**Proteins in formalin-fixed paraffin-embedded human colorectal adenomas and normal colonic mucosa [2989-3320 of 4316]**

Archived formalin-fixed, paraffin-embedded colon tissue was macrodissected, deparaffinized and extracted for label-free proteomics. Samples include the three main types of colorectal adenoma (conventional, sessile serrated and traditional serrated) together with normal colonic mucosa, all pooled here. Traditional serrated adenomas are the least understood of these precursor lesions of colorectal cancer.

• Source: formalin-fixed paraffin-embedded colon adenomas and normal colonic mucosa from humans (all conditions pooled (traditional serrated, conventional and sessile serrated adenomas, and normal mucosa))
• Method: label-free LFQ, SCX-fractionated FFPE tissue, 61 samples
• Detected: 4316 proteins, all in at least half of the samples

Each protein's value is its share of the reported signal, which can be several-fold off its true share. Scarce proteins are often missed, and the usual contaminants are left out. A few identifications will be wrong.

| Gene | Protein name | Share (ppm) | Found in |
| --- | --- | --- | --- |
| KIAA2013 | Uncharacterized protein KIAA2013 | 12 | 57/61 |
| MRPL48 | Large ribosomal subunit protein mL48 | 12 | 47/61 |
| CIAO2A | Cytosolic iron-sulfur assembly component 2A | 12 | 58/61 |
| SMAD3 | Mothers against decapentaplegic homolog 3 | 12 | 58/61 |
| NAGA | Alpha-N-acetylgalactosaminidase | 12 | 57/61 |
| TMF1 | TATA element modulatory factor | 12 | 59/61 |
| PTRHD1 | Putative peptidyl-tRNA hydrolase PTRHD1 | 12 | 40/61 |
| SUPT6H | Transcription elongation factor SPT6 | 12 | 60/61 |
| EIF2B3 | Translation initiation factor eIF2B subunit gamma | 12 | 47/61 |
| PLCD3 | 1-phosphatidylinositol 4,5-bisphosphate phosphodiesterase delta-3 | 12 | 54/61 |
| TUBGCP3 | Gamma-tubulin complex component 3 | 12 | 60/61 |
| ERBB2 | Receptor tyrosine-protein kinase erbB-2 | 12 | 57/61 |
| YARS2 | Tyrosine--tRNA ligase, mitochondrial | 12 | 61/61 |
| NUP88 | Nuclear pore complex protein Nup88 | 12 | 57/61 |
| BCAS2 | Pre-mRNA-splicing factor SPF27 | 12 | 58/61 |
| FMR1 | Fragile X messenger ribonucleoprotein 1 | 12 | 59/61 |
| MRC1 | Macrophage mannose receptor 1 | 12 | 57/61 |
| HSP90AB4P | Putative heat shock protein HSP 90-beta 4 | 12 | 51/61 |
| PDLIM2 | PDZ and LIM domain protein 2 | 12 | 58/61 |
| CRYM | Ketimine reductase mu-crystallin | 12 | 48/61 |
| NECTIN2 | Nectin-2 | 12 | 55/61 |
| IRGQ | Immunity-related GTPase family Q protein | 12 | 60/61 |
| NMI | N-myc-interactor | 12 | 50/61 |
| ERN2 | Serine/threonine-protein kinase/endoribonuclease IRE2 | 12 | 57/61 |
| DPM3 | Dolichol-phosphate mannosyltransferase subunit 3 | 12 | 45/61 |
| ACAP2 | Arf-GAP with coiled-coil, ANK repeat and PH domain-containing protein 2 | 12 | 59/61 |
| MEP1A | Meprin A subunit alpha | 12 | 45/61 |
| SGTA | Small glutamine-rich tetratricopeptide repeat-containing protein alpha | 12 | 60/61 |
| STK10 | Serine/threonine-protein kinase 10 | 12 | 61/61 |
| CTTNBP2NL | CTTNBP2 N-terminal-like protein | 12 | 46/61 |
| ITPA | Inosine triphosphate pyrophosphatase | 12 | 59/61 |
| ELMO3 | Engulfment and cell motility protein 3 | 12 | 57/61 |
| NIFK | MKI67 FHA domain-interacting nucleolar phosphoprotein | 12 | 54/61 |
| SMAP1 | Stromal membrane-associated protein 1 | 12 | 52/61 |
| MYO15B | Myosin XVB | 12 | 61/61 |
| IGSF8 | Immunoglobulin superfamily member 8 | 12 | 36/61 |
| HTRA2 | Serine protease HTRA2, mitochondrial | 12 | 61/61 |
| MRPS30 | Large ribosomal subunit protein mL65 | 12 | 61/61 |
| FNBP1L | Formin-binding protein 1-like | 12 | 55/61 |
| LMCD1 | LIM and cysteine-rich domains protein 1 | 12 | 57/61 |
| CD209 | CD209 antigen | 12 | 33/61 |
| NECAP2 | Adaptin ear-binding coat-associated protein 2 | 12 | 59/61 |
| ELP1 | Elongator complex protein 1 | 12 | 61/61 |
| KDELR1/KDELR2 | ER lumen protein-retaining receptor 1 | 12 | 54/61 |
| ARHGEF5 | Rho guanine nucleotide exchange factor 5 | 12 | 61/61 |
| NARS2 | Asparaginyl-tRNA synthetase | 12 | 46/61 |
| PHPT1 | 14 kDa phosphohistidine phosphatase | 11 | 50/61 |
| MCEE | Methylmalonyl-CoA epimerase, mitochondrial | 11 | 40/61 |
| NCOA5 | Nuclear receptor coactivator 5 | 11 | 43/61 |
| SEH1L | Nucleoporin SEH1 | 11 | 59/61 |
| ARHGEF7 | Rho guanine nucleotide exchange factor 7 | 11 | 60/61 |
| STAM | Signal transducing adapter molecule 1 | 11 | 57/61 |
| TMX2 | Thioredoxin-related transmembrane protein 2 | 11 | 56/61 |
| PPP1CC | Serine/threonine-protein phosphatase PP1-gamma catalytic subunit | 11 | 46/61 |
| CDH13 | Cadherin-13 | 11 | 56/61 |
| CTSH | Pro-cathepsin H | 11 | 53/61 |
| MYO1F | Unconventional myosin-If | 11 | 59/61 |
| CBR4 | 3-oxoacyl-[acyl-carrier-protein] reductase | 11 | 54/61 |
| PDE4DIP | Myomegalin | 11 | 58/61 |
| ARHGAP25 | Rho GTPase-activating protein 25 | 11 | 57/61 |
| ISG15 | Ubiquitin-like protein ISG15 | 11 | 56/61 |
| TOR1AIP2 | Torsin-1A-interacting protein 2 | 11 | 59/61 |
| NDUFA8 | NADH dehydrogenase [ubiquinone] 1 alpha subcomplex subunit 8 | 11 | 49/61 |
| PPIL1 | Peptidyl-prolyl cis-trans isomerase-like 1 | 11 | 50/61 |
| UNC13D | Protein unc-13 homolog D | 11 | 61/61 |
| SDCBP2 | Syntenin-2 | 11 | 45/61 |
| MICU1 | Calcium uptake protein 1, mitochondrial | 11 | 59/61 |
| TSC22D4 | TSC22 domain family protein 4 | 11 | 45/61 |
| CHTOP | Chromatin target of PRMT1 protein | 11 | 48/61 |
| LRRC40 | Leucine-rich repeat-containing protein 40 | 11 | 60/61 |
| RBM15 | RNA-binding protein 15 | 11 | 60/61 |
| GOPC | Golgi-associated PDZ and coiled-coil motif-containing protein | 11 | 54/61 |
| TMEM11 | Transmembrane protein 11, mitochondrial | 11 | 44/61 |
| XPOT | Exportin-T | 11 | 60/61 |
| FGD4 | FYVE, RhoGEF and PH domain-containing protein 4 | 11 | 60/61 |
| RRP1 | Ribosomal RNA processing protein 1 homolog A | 11 | 55/61 |
| Q86U75 |  | 11 | 52/61 |
| B7Z6D1 | DNA-directed RNA polymerase II subunit RPB3 | 11 | 53/61 |
| SHROOM3 | Protein Shroom3 | 11 | 59/61 |
| DAB2IP | Disabled homolog 2-interacting protein | 11 | 44/61 |
| WDR11 | WD repeat-containing protein 11 | 11 | 60/61 |
| CSNK2A2 | Casein kinase II subunit alpha' | 11 | 56/61 |
| CSNK2B | Casein kinase II subunit beta | 11 | 48/61 |
| GPD1 | Glycerol-3-phosphate dehydrogenase [NAD(+)], cytoplasmic | 11 | 50/61 |
| GSK3A | Glycogen synthase kinase-3 alpha | 11 | 55/61 |
| CYBC1 | Cytochrome b-245 chaperone 1 | 11 | 38/61 |
| CTH | Cystathionine gamma-lyase | 11 | 58/61 |
| SHC1 | SHC-transforming protein 1 | 11 | 60/61 |
| NFU1 | NFU1 iron-sulfur cluster scaffold homolog, mitochondrial | 11 | 59/61 |
| ATP6V1G1 | V-type proton ATPase subunit G 1 | 11 | 43/61 |
| ITGA5 | Integrin alpha-5 | 11 | 54/61 |
| VPS33B | Vacuolar protein sorting-associated protein 33B | 11 | 58/61 |
| CSRP2 | Cysteine and glycine-rich protein 2 | 11 | 51/61 |
| PTK2 | Focal adhesion kinase 1 | 11 | 53/61 |
| ATG7 | Ubiquitin-like modifier-activating enzyme ATG7 | 11 | 60/61 |
| CMTR1 | Cap-specific mRNA (nucleoside-2'-O-)-methyltransferase 1 | 11 | 37/61 |
| SMC4 | Structural maintenance of chromosomes protein 4 | 11 | 43/61 |
| SCYL1 | N-terminal kinase-like protein | 11 | 58/61 |
| KCTD14 | BTB/POZ domain-containing protein KCTD14 | 11 | 54/61 |
| THOC6 | THO complex subunit 6 | 11 | 60/61 |
| SORL1 | Sortilin-related receptor | 11 | 58/61 |
| RABEP1 | Rab GTPase-binding effector protein 1 | 11 | 44/61 |
| LARP4B | La-related protein 4B | 11 | 60/61 |
| FASTKD2 | FAST kinase domain-containing protein 2, mitochondrial | 11 | 60/61 |
| UBLCP1 | Ubiquitin-like domain-containing CTD phosphatase 1 | 11 | 54/61 |
| COL17A1 | Collagen alpha-1(XVII) chain | 11 | 53/61 |
| CDC42BPA | Serine/threonine-protein kinase MRCK alpha | 11 | 39/61 |
| BAG3 | BAG family molecular chaperone regulator 3 | 11 | 59/61 |
| STXBP5 | Syntaxin-binding protein 5 | 11 | 59/61 |
| ASPSCR1 | Tether containing UBX domain for GLUT4 | 11 | 57/61 |
| Q53F60 | Carbonyl reductase (NADPH) | 11 | 32/61 |
| RNASEH2A | Ribonuclease H2 subunit A | 11 | 34/61 |
| FTSJ3 | pre-rRNA 2'-O-ribose RNA methyltransferase FTSJ3 | 11 | 57/61 |
| PNPLA6 | Patatin-like phospholipase domain-containing protein 6 | 11 | 58/61 |
| TBK1 | Serine/threonine-protein kinase TBK1 | 11 | 57/61 |
| SEL1L | Protein sel-1 homolog 1 | 11 | 59/61 |
| MAPRE2 | Microtubule-associated protein RP/EB family member 2 | 11 | 59/61 |
| MBNL1 | Muscleblind-like protein 1 | 11 | 55/61 |
| MPI | Mannose-6-phosphate isomerase | 11 | 59/61 |
| EFNB1 | Ephrin-B1 | 11 | 58/61 |
| SNX7 | Sorting nexin-7 | 11 | 59/61 |
| SAFB2 | Scaffold attachment factor B2 | 11 | 57/61 |
| PRKCD | Protein kinase C delta type | 11 | 61/61 |
| LZTFL1 | Leucine zipper transcription factor-like protein 1 | 11 | 60/61 |
| IGKV2-24/IGKV2D-24 | Immunoglobulin kappa variable 2-24 | 11 | 32/61 |
| SMC2 | Structural maintenance of chromosomes protein 2 | 11 | 48/61 |
| GNG2 | Guanine nucleotide-binding protein G(I)/G(S)/G(O) subunit gamma-2 | 11 | 43/61 |
| EXOC7 | Exocyst complex component 7 | 11 | 58/61 |
| CDK7 | Cyclin-dependent kinase 7 | 11 | 37/61 |
| SIGIRR | Single Ig IL-1-related receptor | 11 | 51/61 |
| LPCAT4 | Lysophospholipid acyltransferase LPCAT4 | 11 | 58/61 |
| MRPS10 | Small ribosomal subunit protein uS10m | 11 | 55/61 |
| PRKAR2B | cAMP-dependent protein kinase type II-beta regulatory subunit | 11 | 61/61 |
| GNAO1 | Guanine nucleotide-binding protein G(o) subunit alpha | 11 | 52/61 |
| SLC30A7 | Zinc transporter 7 | 11 | 48/61 |
| FUNDC2 | FUN14 domain-containing protein 2 | 11 | 47/61 |
| YME1L1 | ATP-dependent zinc metalloprotease YME1L1 | 11 | 50/61 |
| ERLEC1 | Endoplasmic reticulum lectin 1 | 11 | 61/61 |
| NDUFA11 | NADH dehydrogenase [ubiquinone] 1 alpha subcomplex subunit 11 | 11 | 54/61 |
| SLC26A2 | Sulfate transporter | 11 | 47/61 |
| EXOSC2 | Exosome complex component RRP4 | 11 | 58/61 |
| EMC3 | ER membrane protein complex subunit 3 | 11 | 60/61 |
| EIF2B5 | Translation initiation factor eIF2B subunit epsilon | 11 | 59/61 |
| ITGAM | Integrin alpha-M | 11 | 51/61 |
| MRPS14 | Small ribosomal subunit protein uS14m | 11 | 58/61 |
| PURB | Transcriptional regulator protein Pur-beta | 11 | 54/61 |
| NFKB2 | Nuclear factor NF-kappa-B p100 subunit | 11 | 56/61 |
| TBL3 | Transducin beta-like protein 3 | 11 | 55/61 |
| THOC2 | THO complex subunit 2 | 11 | 61/61 |
| MX1 | Interferon-induced GTP-binding protein Mx1 | 11 | 58/61 |
| SFXN2 | Sideroflexin-2 | 11 | 55/61 |
| SF3B5 | Splicing factor 3B subunit 5 | 11 | 56/61 |
| AAMP | Angio-associated migratory cell protein | 11 | 44/61 |
| ERAP2 | Endoplasmic reticulum aminopeptidase 2 | 11 | 47/61 |
| KPNA6 | Importin subunit alpha-7 | 11 | 55/61 |
| NRDC | Nardilysin | 10 | 54/61 |
| ITPR2 | Inositol 1,4,5-trisphosphate-gated calcium channel ITPR2 | 10 | 59/61 |
| SLC4A4 | Electrogenic sodium bicarbonate cotransporter 1 | 10 | 49/61 |
| ABCB7 | Iron-sulfur clusters transporter ABCB7, mitochondrial | 10 | 56/61 |
| SEPTIN6 | Septin-6 | 10 | 54/61 |
| XRCC1 | DNA repair protein XRCC1 | 10 | 58/61 |
| ME3 | NADP-dependent malic enzyme, mitochondrial | 10 | 58/61 |
| RAB23 | Ras-related protein Rab-23 | 10 | 61/61 |
| ARMC10 | Armadillo repeat-containing protein 10 | 10 | 58/61 |
| MSI2 | RNA-binding protein Musashi homolog 2 | 10 | 59/61 |
| DPP9 | Dipeptidyl peptidase 9 | 10 | 57/61 |
| NDUFAF4 | NADH dehydrogenase [ubiquinone] 1 alpha subcomplex assembly factor 4 | 10 | 51/61 |
| SELENOS | Selenoprotein S | 10 | 40/61 |
| BRCC3 | Lys-63-specific deubiquitinase BRCC36 | 10 | 61/61 |
| NT5DC3 | 5'-nucleotidase domain-containing protein 3 | 10 | 35/61 |
| ZC3H4 | Zinc finger CCCH domain-containing protein 4 | 10 | 61/61 |
| INTS1 | Integrator complex subunit 1 | 10 | 60/61 |
| SPAG1 | Sperm-associated antigen 1 | 10 | 60/61 |
| AGA | N(4)-(beta-N-acetylglucosaminyl)-L-asparaginase | 10 | 54/61 |
| ARL3 | ADP-ribosylation factor-like protein 3 | 10 | 53/61 |
| RASA1 | Ras GTPase-activating protein 1 | 10 | 48/61 |
| SNRNP40 | U5 small nuclear ribonucleoprotein 40 kDa protein | 10 | 57/61 |
| NLN | Neurolysin, mitochondrial | 10 | 52/61 |
| PARP14 | Protein mono-ADP-ribosyltransferase PARP14 | 10 | 57/61 |
| ATE1 | Arginyl-tRNA--protein transferase 1 | 10 | 59/61 |
| RAB22A | Ras-related protein Rab-22A | 10 | 56/61 |
| STBD1 | Starch-binding domain-containing protein 1 | 10 | 57/61 |
| BAG1 | BAG family molecular chaperone regulator 1 | 10 | 59/61 |
| ARID1A | AT-rich interactive domain-containing protein 1A | 10 | 58/61 |
| NELFCD | Negative elongation factor C/D | 10 | 59/61 |
| SYNRG | Synergin gamma | 10 | 54/61 |
| PIK3C2A | Phosphatidylinositol 4-phosphate 3-kinase C2 domain-containing subunit alpha | 10 | 55/61 |
| MRPL41 | Large ribosomal subunit protein mL41 | 10 | 56/61 |
| NT5E | 5'-nucleotidase | 10 | 60/61 |
| CAMSAP3 | Calmodulin-regulated spectrin-associated protein 3 | 10 | 53/61 |
| PLIN4 | Perilipin-4 | 10 | 58/61 |
| YTHDF2 | YTH domain-containing family protein 2 | 10 | 51/61 |
| SEPSECS | O-phosphoseryl-tRNA(Sec) selenium transferase | 10 | 55/61 |
| TRIM3 | Tripartite motif-containing protein 3 | 10 | 58/61 |
| ATP6V1F | V-type proton ATPase subunit F | 10 | 47/61 |
| GNS | N-acetylglucosamine-6-sulfatase | 10 | 52/61 |
| STING1 | Stimulator of interferon genes protein | 10 | 53/61 |
| PPP4R1 | Serine/threonine-protein phosphatase 4 regulatory subunit 1 | 10 | 59/61 |
| NUDT16 | U8 snoRNA-decapping enzyme | 10 | 60/61 |
| TBC1D15 | TBC1 domain family member 15 | 10 | 59/61 |
| PAF1 | RNA polymerase II-associated factor 1 homolog | 10 | 53/61 |
| RDX | Radixin | 10 | 55/61 |
| HDGFL3 | Hepatoma-derived growth factor-related protein 3 | 10 | 49/61 |
| PDXP | Chronophin | 10 | 55/61 |
| MRPS28 | Small ribosomal subunit protein bS1m | 10 | 50/61 |
| B4DHW9 | 4'-phosphopantetheine phosphatase | 10 | 57/61 |
| RBP1 | Retinol-binding protein 1 | 10 | 49/61 |
| PLOD1 | Procollagen-lysine,2-oxoglutarate 5-dioxygenase 1 | 10 | 56/61 |
| NCF4 | Neutrophil cytosol factor 4 | 10 | 53/61 |
| SLAIN2 | SLAIN motif-containing protein 2 | 10 | 61/61 |
| ND4 | NADH-ubiquinone oxidoreductase chain 4 | 9.9 | 59/61 |
| MRPL57 | Large ribosomal subunit protein mL63 | 9.9 | 42/61 |
| CHERP | Calcium homeostasis endoplasmic reticulum protein | 9.9 | 57/61 |
| AMACR | Alpha-methylacyl-CoA racemase | 9.9 | 43/61 |
| STRIP1 | Striatin-interacting protein 1 | 9.9 | 32/61 |
| DCTN4 | Dynactin subunit 4 | 9.9 | 56/61 |
| TRIM56 | E3 ubiquitin-protein ligase TRIM56 | 9.9 | 61/61 |
| ASCC2 | Activating signal cointegrator 1 complex subunit 2 | 9.9 | 61/61 |
| SQSTM1 | Sequestosome-1 | 9.9 | 50/61 |
| SLC9A1 | Sodium/hydrogen exchanger 1 | 9.8 | 54/61 |
| VWA1 | von Willebrand factor A domain-containing protein 1 | 9.8 | 56/61 |
| SBF1 | Myotubularin-related protein 5 | 9.8 | 53/61 |
| ZW10 | Centromere/kinetochore protein zw10 homolog | 9.8 | 56/61 |
| TSPAN15 | Tetraspanin-15 | 9.8 | 53/61 |
| RAB9A | Ras-related protein Rab-9A | 9.8 | 58/61 |
| HAAO | 3-hydroxyanthranilate 3,4-dioxygenase | 9.7 | 57/61 |
| DNAJB2 | DnaJ homolog subfamily B member 2 | 9.7 | 57/61 |
| CSNK1D | Casein kinase I isoform delta | 9.7 | 56/61 |
| NIF3L1 | NIF3-like protein 1 | 9.7 | 55/61 |
| TRRAP | Transformation/transcription domain-associated protein | 9.7 | 57/61 |
| PRKCA | Protein kinase C alpha type | 9.7 | 56/61 |
| XDH | Xanthine dehydrogenase/oxidase | 9.7 | 54/61 |
| RRM1 | Ribonucleoside-diphosphate reductase large subunit | 9.7 | 59/61 |
| PPP1R21 | Protein phosphatase 1 regulatory subunit 21 | 9.7 | 59/61 |
| GATM | Glycine amidinotransferase, mitochondrial | 9.6 | 48/61 |
| SLC27A4 | Long-chain fatty acid transport protein 4 | 9.6 | 53/61 |
| ATP2C1 | Calcium-transporting ATPase type 2C member 1 | 9.6 | 53/61 |
| FAM114A2 | Protein FAM114A2 | 9.6 | 61/61 |
| PLIN1 | Perilipin-1 | 9.6 | 49/61 |
| DTD1 | D-aminoacyl-tRNA deacylase 1 | 9.6 | 55/61 |
| DHCR7 | 7-dehydrocholesterol reductase | 9.6 | 50/61 |
| MUC12 | Mucin-12 | 9.6 | 51/61 |
| MARS2 | Methionine--tRNA ligase, mitochondrial | 9.6 | 59/61 |
| ARHGAP45 | Rho GTPase-activating protein 45 | 9.6 | 56/61 |
| KIF1C | Kinesin-like protein KIF1C | 9.6 | 60/61 |
| SCAF8 | SR-related and CTD-associated factor 8 | 9.6 | 54/61 |
| CD38 | ADP-ribosyl cyclase/cyclic ADP-ribose hydrolase 1 | 9.6 | 48/61 |
| RBM26 | RNA-binding protein 26 | 9.5 | 59/61 |
| MUC4 | Mucin 4, cell surface associated | 9.5 | 60/61 |
| UBAP2 | Ubiquitin-associated protein 2 | 9.5 | 56/61 |
| HSPA14 | Heat shock 70 kDa protein 14 | 9.5 | 56/61 |
| SEPTIN10 | Septin-10 | 9.5 | 59/61 |
| TMLHE | Trimethyllysine dioxygenase, mitochondrial | 9.5 | 54/61 |
| PPIP5K2 | Inositol hexakisphosphate and diphosphoinositol-pentakisphosphate kinase 2 | 9.5 | 59/61 |
| PPP6R1 | Serine/threonine-protein phosphatase 6 regulatory subunit 1 | 9.5 | 58/61 |
| RIC8A | Chaperone Ric-8A | 9.5 | 58/61 |
| TRIP4 | Activating signal cointegrator 1 | 9.4 | 58/61 |
| RIDA | 2-iminobutanoate/2-iminopropanoate deaminase | 9.4 | 55/61 |
| NPEPL1 | Probable aminopeptidase NPEPL1 | 9.4 | 61/61 |
| WDR33 | pre-mRNA 3' end processing protein WDR33 | 9.4 | 59/61 |
| EXOC8 | Exocyst complex component 8 | 9.4 | 61/61 |
| TTC39A | Tetratricopeptide repeat protein 39A | 9.4 | 55/61 |
| TIMP1 | Metalloproteinase inhibitor 1 | 9.4 | 41/61 |
| GSTM2 | Glutathione S-transferase Mu 2 | 9.4 | 55/61 |
| BACC1 | BPTF-associated chromatin complex component 1 | 9.4 | 57/61 |
| TMEM70 | Transmembrane protein 70, mitochondrial | 9.3 | 52/61 |
| DNAAF5 | Dynein axonemal assembly factor 5 | 9.3 | 58/61 |
| MRPS26 | Small ribosomal subunit protein mS26 | 9.3 | 50/61 |
| NOSIP | Nitric oxide synthase-interacting protein | 9.3 | 57/61 |
| CNOT9 | CCR4-NOT transcription complex subunit 9 | 9.3 | 50/61 |
| ALOX15 | Polyunsaturated fatty acid lipoxygenase ALOX15 | 9.3 | 53/61 |
| NUDT19 | Acyl-coenzyme A diphosphatase NUDT19 | 9.3 | 48/61 |
| GLTP | Glycolipid transfer protein | 9.3 | 46/61 |
| AKAP8 | A-kinase anchor protein 8 | 9.3 | 61/61 |
| KIAA1671 | Uncharacterized protein KIAA1671 | 9.3 | 57/61 |
| SNX18 | Sorting nexin-18 | 9.3 | 50/61 |
| RCSD1 | CapZ-interacting protein | 9.2 | 58/61 |
| ATPAF2 | ATP synthase mitochondrial F1 complex assembly factor 2 | 9.2 | 56/61 |
| PALM2AKAP2 | PALM2 and AKAP2 fusion | 9.2 | 52/61 |
| CXADR | Coxsackievirus and adenovirus receptor | 9.2 | 57/61 |
| LRRC57 | Leucine-rich repeat-containing protein 57 | 9.2 | 59/61 |
| UQCC2 | Ubiquinol-cytochrome c reductase complex assembly factor 2 | 9.2 | 58/61 |
| NEK7 | Serine/threonine-protein kinase Nek7 | 9.2 | 51/61 |
| ATL2 | Atlastin-2 | 9.2 | 58/61 |
| NCKAP1L | Nck-associated protein 1-like | 9.2 | 60/61 |
| NDUFA3 | NADH dehydrogenase [ubiquinone] 1 alpha subcomplex subunit 3 | 9.2 | 47/61 |
| SORBS3 | Vinexin | 9.2 | 48/61 |
| NHP2 | H/ACA ribonucleoprotein complex subunit 2 | 9.2 | 51/61 |
| HAT1 | Histone acetyltransferase type B catalytic subunit | 9.2 | 50/61 |
| COBLL1 | Cordon-bleu protein-like 1 | 9.1 | 51/61 |
| ANKRD22 | Ankyrin repeat domain-containing protein 22 | 9.1 | 55/61 |
| RAB13 | Ras-related protein Rab-13 | 9.1 | 48/61 |
| GALNS | N-acetylgalactosamine-6-sulfatase | 9.1 | 54/61 |
| ITPK1 | Inositol-tetrakisphosphate 1-kinase | 9.1 | 48/61 |
| EXOSC4 | Exosome complex component RRP41 | 9.1 | 46/61 |
| COG3 | Conserved oligomeric Golgi complex subunit 3 | 9.1 | 60/61 |
| PLEKHA5 | Pleckstrin homology domain-containing family A member 5 | 9.1 | 53/61 |
| CLIC2 | Chloride intracellular channel protein 2 | 9.1 | 59/61 |
| FAS | Tumor necrosis factor receptor superfamily member 6 | 9.1 | 45/61 |
| HBS1L | HBS1-like protein | 9 | 55/61 |
| DHX38 | Pre-mRNA-splicing factor ATP-dependent RNA helicase PRP16 | 9 | 55/61 |
| MVK | Mevalonate kinase | 9 | 53/61 |
| MRPL34 | Large ribosomal subunit protein bL34m | 9 | 40/61 |
| NAAA | N-acylethanolamine-hydrolyzing acid amidase | 9 | 52/61 |
| GNL3 | Guanine nucleotide-binding protein-like 3 | 9 | 59/61 |
| SLC25A4 | ADP/ATP translocase 1 | 9 | 42/61 |
| ELMOD2 | ELMO domain-containing protein 2 | 9 | 51/61 |
| SMARCB1 | SWI/SNF-related matrix-associated actin-dependent regulator of chromatin subfamily B member 1 | 8.9 | 53/61 |
| OSBPL8 | Oxysterol-binding protein-related protein 8 | 8.9 | 55/61 |
| SMAP2 | Stromal membrane-associated protein 2 | 8.9 | 57/61 |
| MSH6 | DNA mismatch repair protein Msh6 | 8.9 | 57/61 |
| SLC44A4 | Choline transporter-like protein 4 | 8.9 | 50/61 |
| FAM91A1 | Protein FAM91A1 | 8.8 | 52/61 |
| FLAD1 | FAD synthase | 8.8 | 59/61 |
| SGSM3 | Small G protein signaling modulator 3 | 8.8 | 44/61 |
| IGH@ | IGH@ protein | 8.8 | 32/61 |
| IGLV3-25 | Immunoglobulin lambda variable 3-25 | 8.8 | 50/61 |
| SNX17 | Sorting nexin-17 | 8.8 | 61/61 |
| EML1 | Echinoderm microtubule-associated protein-like 1 | 8.8 | 53/61 |
| WIPF1 | WAS/WASL-interacting protein family member 1 | 8.8 | 54/61 |
| GSK3B | Glycogen synthase kinase-3 beta | 8.8 | 59/61 |
| ITM2C | Integral membrane protein 2C | 8.7 | 56/61 |
| SERPINF2 | Alpha-2-antiplasmin | 8.7 | 55/61 |
| DCUN1D1 | DCN1-like protein 1 | 8.7 | 56/61 |
| B3GALT5 | Beta-1,3-galactosyltransferase 5 | 8.7 | 40/61 |
| PSMD10 | 26S proteasome non-ATPase regulatory subunit 10 | 8.7 | 43/61 |
| TBC1D5 | TBC1 domain family member 5 | 8.7 | 59/61 |
| MECR | Enoyl-[acyl-carrier-protein] reductase, mitochondrial | 8.7 | 53/61 |
| TIGAR | Fructose-2,6-bisphosphatase TIGAR | 8.7 | 54/61 |
| OGA | Protein O-GlcNAcase | 8.7 | 57/61 |
| NUB1 | NEDD8 ultimate buster 1 | 8.6 | 55/61 |
| RBM22 | Pre-mRNA-splicing factor RBM22 | 8.6 | 51/61 |